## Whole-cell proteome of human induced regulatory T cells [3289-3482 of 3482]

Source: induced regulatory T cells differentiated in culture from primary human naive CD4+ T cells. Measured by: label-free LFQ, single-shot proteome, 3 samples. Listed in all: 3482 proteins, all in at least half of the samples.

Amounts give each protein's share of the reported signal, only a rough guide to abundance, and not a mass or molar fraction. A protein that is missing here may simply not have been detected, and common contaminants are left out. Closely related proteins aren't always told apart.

SHFL (Shiftless antiviral inhibitor of ribosomal frameshifting protein): 6.4 ppm; RABGAP1L (Rab GTPase-activating protein 1-like): 6.4 ppm; TTI2 (TELO2-interacting protein 2): 6.4 ppm; SGTB (Small glutamine-rich tetratricopeptide repeat-containing protein beta): 6.4 ppm; PON1 (Serum paraoxonase/arylesterase 1): 6.3 ppm; ACYP2 (Acylphosphatase-2): 6.3 ppm; DNAAF10 (Dynein axonemal assembly factor 10): 6.3 ppm; LNPK (Endoplasmic reticulum junction formation protein lunapark): 6.3 ppm; RALB (Ras-related protein Ral-B): 6.2 ppm; MLKL (Mixed lineage kinase domain-like protein): 6.2 ppm; BET1L (BET1-like protein): 6.2 ppm; GGPS1 (Geranylgeranyl pyrophosphate synthase): 6.2 ppm; ACP6 (Lysophosphatidic acid phosphatase type 6): 6.2 ppm; UBL7 (Ubiquitin-like protein 7): 6.2 ppm; TRAPPC5 (Trafficking protein particle complex subunit 5): 6.2 ppm; PHF2 (Lysine-specific demethylase PHF2): 6.2 ppm; DHODH (Dihydroorotate dehydrogenase (quinone), mitochondrial): 6.2 ppm; DHRS1 (Dehydrogenase/reductase SDR family member 1): 6.2 ppm.
CENPC (Centromere protein C): 6.2 ppm; OSBPL3 (Oxysterol-binding protein-related protein 3): 6.2 ppm; CARS2 (Probable cysteine--tRNA ligase, mitochondrial): 6.2 ppm; FIBP (Acidic fibroblast growth factor intracellular-binding protein): 6.1 ppm; TSSC4 (U5 small nuclear ribonucleoprotein TSSC4): 6.1 ppm; AKAP8L (A-kinase anchor protein 8-like): 6.1 ppm; YIPF5 (Protein YIPF5): 6.1 ppm; DRG2 (Developmentally-regulated GTP-binding protein 2): 6 ppm; SIRT1 (NAD-dependent protein deacetylase sirtuin-1): 6 ppm; DNAJC1 (DnaJ homolog subfamily C member 1): 6 ppm; POM121/POM121C (Nuclear envelope pore membrane protein POM 121): 6 ppm; DCTN5 (Dynactin subunit 5): 6 ppm; ENGASE (Cytosolic endo-beta-N-acetylglucosaminidase): 6 ppm; TRAPPC11 (Trafficking protein particle complex subunit 11): 6 ppm; NSUN4 (5-cytosine rRNA methyltransferase NSUN4): 5.9 ppm; SENP1 (Sentrin-specific protease 1): 5.9 ppm; EHBP1L1 (EH domain-binding protein 1-like protein 1): 5.9 ppm; COMMD8 (COMM domain-containing protein 8): 5.9 ppm.
CIZ1 (Cip1-interacting zinc finger protein): 5.9 ppm; FBXO22 (F-box only protein 22): 5.9 ppm; ANKLE2 (Ankyrin repeat and LEM domain-containing protein 2): 5.9 ppm; ATPAF2 (ATP synthase mitochondrial F1 complex assembly factor 2): 5.9 ppm; NOM1 (Nucleolar MIF4G domain-containing protein 1): 5.9 ppm; SIRT2 (NAD-dependent protein deacetylase sirtuin-2): 5.9 ppm; PTGR3 (Prostaglandin reductase 3): 5.9 ppm; IFT25 (Intraflagellar transport protein 25 homolog): 5.9 ppm; MRPL28 (Large ribosomal subunit protein bL28m): 5.9 ppm; MPG (DNA-3-methyladenine glycosylase): 5.9 ppm; SCRN2 (Secernin-2): 5.8 ppm; FCHO1 (F-BAR domain only protein 1): 5.8 ppm; MED20 (Mediator of RNA polymerase II transcription subunit 20): 5.8 ppm; CXXC1 (CXXC-type zinc finger protein 1): 5.8 ppm; KLHL36 (Kelch-like protein 36): 5.7 ppm; PPIL2 (RING-type E3 ubiquitin-protein ligase PPIL2): 5.7 ppm; PDLIM7 (PDZ and LIM domain protein 7): 5.7 ppm; GPHN (Gephyrin): 5.7 ppm.
MDN1 (Midasin): 5.7 ppm; P4HA1 (Prolyl 4-hydroxylase subunit alpha-1): 5.7 ppm; NSD3 (Histone-lysine N-methyltransferase NSD3): 5.6 ppm; SRPK2 (SRSF protein kinase 2): 5.6 ppm; LRRC58 (Leucine-rich repeat-containing protein 58): 5.6 ppm; ARID1B (AT-rich interactive domain-containing protein 1B): 5.6 ppm; INTS9 (Integrator complex subunit 9): 5.5 ppm; GSTM4 (Glutathione S-transferase Mu 4): 5.5 ppm; CRIPT (Cysteine-rich PDZ-binding protein): 5.5 ppm; INTS6 (Integrator complex subunit 6): 5.4 ppm; GTPBP10 (GTP-binding protein 10): 5.4 ppm; PAXBP1 (PAX3- and PAX7-binding protein 1): 5.4 ppm; THAP11 (THAP domain-containing protein 11): 5.4 ppm; GNE (Bifunctional UDP-N-acetylglucosamine 2-epimerase/N-acetylmannosamine kinase): 5.4 ppm; VPS53 (Vacuolar protein sorting-associated protein 53 homolog): 5.4 ppm; FBXL8 (F-box/LRR-repeat protein 8): 5.4 ppm; INTS7 (Integrator complex subunit 7): 5.4 ppm; BICD2 (Protein bicaudal D homolog 2): 5.3 ppm.
NT5C2 (Cytosolic purine 5'-nucleotidase): 5.3 ppm; AGA (N(4)-(beta-N-acetylglucosaminyl)-L-asparaginase): 5.3 ppm; MED27 (Mediator of RNA polymerase II transcription subunit 27): 5.3 ppm; NCOA7 (Nuclear receptor coactivator 7): 5.3 ppm; NDUFC1 (NADH dehydrogenase [ubiquinone] 1 subunit C1, mitochondrial): 5.3 ppm; MAPK9 (Mitogen-activated protein kinase 9): 5.3 ppm; PPP2R5C (Serine/threonine-protein phosphatase 2A 56 kDa regulatory subunit gamma isoform): 5.3 ppm; UHRF2 (E3 ubiquitin-protein ligase UHRF2): 5.2 ppm; NR3C1 (Glucocorticoid receptor): 5.2 ppm; EXOSC9 (Exosome complex component RRP45): 5.1 ppm; ANK3 (Ankyrin-3): 5.1 ppm; TCF25 (Ribosome quality control complex subunit TCF25): 5.1 ppm; MOB2 (MOB kinase activator 2): 5.1 ppm; MAP2K6 (Dual specificity mitogen-activated protein kinase kinase 6): 5 ppm; NCK1 (SH2/SH3 adapter protein NCK1): 5 ppm; FOCAD (Focadhesin): 5 ppm; TMPPE (Transmembrane protein with metallophosphoesterase domain): 5 ppm; TOR1A (Torsin-1A): 5 ppm.
PTPRA (Receptor-type tyrosine-protein phosphatase alpha): 5 ppm; MLLT6 (Protein AF-17): 5 ppm; ERCC1 (DNA excision repair protein ERCC-1): 5 ppm; DNAJC19 (Mitochondrial import inner membrane translocase subunit TIM14): 4.9 ppm; SPATS2L (SPATS2-like protein): 4.9 ppm; C1QB (Complement C1q subcomponent subunit B): 4.9 ppm; NAAA (N-acylethanolamine-hydrolyzing acid amidase): 4.9 ppm; BNIP2/ATCAY (BCL2/adenovirus E1B 19 kDa protein-interacting protein 2): 4.8 ppm; FARS2 (Phenylalanine--tRNA ligase, mitochondrial): 4.8 ppm; INPP4B (Inositol polyphosphate 4-phosphatase type II): 4.8 ppm; GID8 (Glucose-induced degradation protein 8 homolog): 4.8 ppm; BASP1 (Brain acid soluble protein 1): 4.8 ppm; GIMAP6 (GTPase IMAP family member 6): 4.8 ppm; MAP2K4 (Dual specificity mitogen-activated protein kinase kinase 4): 4.8 ppm; MTMR6 (Phosphatidylinositol-3,5-bisphosphate 3-phosphatase MTMR6): 4.8 ppm; BRD7 (Bromodomain-containing protein 7): 4.7 ppm; SLC39A7 (Zinc transporter SLC39A7): 4.6 ppm; SRSF4 (Serine/arginine-rich splicing factor 4): 4.6 ppm.
USP3 (Ubiquitin carboxyl-terminal hydrolase 3): 4.6 ppm; UBE2G2 (Ubiquitin-conjugating enzyme E2 G2): 4.6 ppm; FCF1 (rRNA-processing protein FCF1 homolog): 4.6 ppm; SORL1 (Sortilin-related receptor): 4.6 ppm; CDK12 (Cyclin-dependent kinase 12): 4.5 ppm; MIS12 (Protein MIS12 homolog): 4.5 ppm; ACACA (Acetyl-CoA carboxylase 1): 4.5 ppm; CIAO2A (Cytosolic iron-sulfur assembly component 2A): 4.5 ppm; ARL6IP6 (ADP-ribosylation factor-like protein 6-interacting protein 6): 4.5 ppm; RASA1 (Ras GTPase-activating protein 1): 4.4 ppm; STAMBPL1 (AMSH-like protease): 4.4 ppm; INTS2 (Integrator complex subunit 2): 4.4 ppm; ABT1 (Activator of basal transcription 1): 4.4 ppm; TAX1BP3 (Tax1-binding protein 3): 4.3 ppm; SCPEP1 (Retinoid-inducible serine carboxypeptidase): 4.3 ppm; VPS13A (Intermembrane lipid transfer protein VPS13A): 4.3 ppm; DENND2D (DENN domain-containing protein 2D): 4.3 ppm; MRPS33 (Small ribosomal subunit protein mS33): 4.3 ppm.
PTPN18 (Tyrosine-protein phosphatase non-receptor type 18): 4.2 ppm; AZGP1 (Zinc-alpha-2-glycoprotein): 4.2 ppm; CHCHD6 (MICOS complex subunit MIC25): 4.2 ppm; TDRKH (Tudor and KH domain-containing protein): 4.2 ppm; POLR1D (DNA-directed RNA polymerases I and III subunit RPAC2): 4.1 ppm; PM20D2 (Xaa-Arg dipeptidase): 4.1 ppm; PNPLA6 (Patatin-like phospholipase domain-containing protein 6): 4.1 ppm; TBC1D10A (TBC1 domain family member 10A): 4.1 ppm; HERC4 (Probable E3 ubiquitin-protein ligase HERC4): 4 ppm; NCF4 (Neutrophil cytosol factor 4): 4 ppm; HIC1 (Hypermethylated in cancer 1 protein): 4 ppm; PIGS (GPI-anchor transamidase component PIGS): 3.9 ppm; RPL26L1 (Ribosomal protein uL24-like): 3.9 ppm; NCAPG2 (Condensin-2 complex subunit G2): 3.9 ppm; BAG3 (BAG family molecular chaperone regulator 3): 3.8 ppm; MTPAP (Poly(A) RNA polymerase, mitochondrial): 3.8 ppm; F11R (Junctional adhesion molecule A): 3.8 ppm; VPS33B (Vacuolar protein sorting-associated protein 33B): 3.8 ppm.
PSTPIP1 (Proline-serine-threonine phosphatase-interacting protein 1): 3.8 ppm; BORCS5 (BLOC-1-related complex subunit 5): 3.7 ppm; ZFY/ZFX (Zinc finger Y-chromosomal protein): 3.6 ppm; PCBD1 (Pterin-4-alpha-carbinolamine dehydratase): 3.6 ppm; MLH1 (DNA mismatch repair protein Mlh1): 3.6 ppm; RMND5A (E3 ubiquitin-protein transferase RMND5A): 3.6 ppm; MON2 (Protein MON2 homolog): 3.6 ppm; EP400 (E1A-binding protein p400): 3.6 ppm; VPS39 (Vam6/Vps39-like protein): 3.6 ppm; EXOC8 (Exocyst complex component 8): 3.5 ppm; SNX15 (Sorting nexin-15): 3.5 ppm; REPS1 (RalBP1-associated Eps domain-containing protein 1): 3.5 ppm; GINS3 (DNA replication complex GINS protein PSF3): 3.5 ppm; IL18R1 (Interleukin-18 receptor 1): 3.5 ppm; SERF2 (Small EDRK-rich factor 2): 3.4 ppm; RABGEF1 (Rab5 GDP/GTP exchange factor): 3.4 ppm; DCUN1D5/DCUN1D4 (DCN1-like protein 5): 3.4 ppm; CTPS2 (CTP synthase 2): 3.4 ppm.
ARMC6 (Armadillo repeat-containing protein 6): 3.4 ppm; SLC66A3 (Solute carrier family 66 member 3): 3.4 ppm; TONSL (Tonsoku-like protein): 3.3 ppm; ATG4B (Cysteine protease ATG4B): 3.3 ppm; BPTF (Nucleosome-remodeling factor subunit BPTF): 3.3 ppm; SMC6 (Structural maintenance of chromosomes protein 6): 3.3 ppm; ERGIC2 (Endoplasmic reticulum-Golgi intermediate compartment protein 2): 3.2 ppm; ARMC10 (Armadillo repeat-containing protein 10): 3.2 ppm; NCOA3 (Nuclear receptor coactivator 3): 3.2 ppm; NUDCD3 (NudC domain-containing protein 3): 3.2 ppm; RGS14 (Regulator of G-protein signaling 14): 3.1 ppm; CDC27 (Cell division cycle protein 27 homolog): 3.1 ppm; IL9 (Interleukin-9): 3 ppm; APOBEC3F (DNA dC->dU-editing enzyme APOBEC-3F): 3 ppm; ETV6 (Transcription factor ETV6): 2.9 ppm; UBR2 (E3 ubiquitin-protein ligase UBR2): 2.9 ppm; CWC22 (Pre-mRNA-splicing factor CWC22 homolog): 2.9 ppm; VPS37A (Vacuolar protein sorting-associated protein 37A): 2.9 ppm.
DOCK9 (Dedicator of cytokinesis protein 9): 2.8 ppm; BRAT1 (Integrator complex assembly factor BRAT1): 2.7 ppm; ZWILCH (Protein zwilch homolog): 2.6 ppm; PRPF18 (Pre-mRNA-splicing factor 18): 2.5 ppm; AP4E1 (AP-4 complex subunit epsilon-1): 2.5 ppm; LMCD1 (LIM and cysteine-rich domains protein 1): 2.4 ppm; WDR3 (WD repeat-containing protein 3): 2.4 ppm; DYM (Dymeclin): 2.3 ppm; PTPRE (Receptor-type tyrosine-protein phosphatase epsilon): 2.2 ppm; DNAAF5 (Dynein axonemal assembly factor 5): 2 ppm; TLK1/TLK2 (Serine/threonine-protein kinase tousled-like 1): 1.9 ppm; PSME4 (Proteasome activator complex subunit 4): 1.8 ppm; NCKIPSD (NCK-interacting protein with SH3 domain): 1.5 ppm; ERCC4 (DNA repair endonuclease XPF): 1.1 ppm.